**Mus musculus Pgap3, GPI-specific phospholipase A2-like PGAP3**

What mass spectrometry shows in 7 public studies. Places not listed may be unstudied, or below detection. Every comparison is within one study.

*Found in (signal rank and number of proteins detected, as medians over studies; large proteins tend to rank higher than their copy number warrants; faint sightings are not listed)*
- pancreatic islets — #4200 of 8500 (2 studies, 3000 to 5300)
- colon epithelium (Mus musculus with Citrobacter rodentium) — #4000 of 6300 (1 study)
- colon epithelial cells — #5300 of 7700 (1 study)

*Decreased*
- CD8+ T cells from wild-type mice; CD3/CD28 stimulation for 48 h vs not stimulated, Foxk1 knockout: 2.4× (n=4)
- EpCAM+ colonic epithelial cells sorted from distal colon of C57BL/6 mice; wild-type C. rodentium-attached cells (6 dpi) vs uninfected: 1.4× (n=3)
- EpCAM+ colonic epithelial cells sorted from distal colon of C57BL/6 mice; CRM12 C. rodentium-attached cells (6 dpi) vs uninfected: 1.3× (n=3)
- allograft tumors of mouse melanoma cells grown in C57BL/6 mice; Ndufs4 knockout vs non-targeting control: 1.3× (n=4)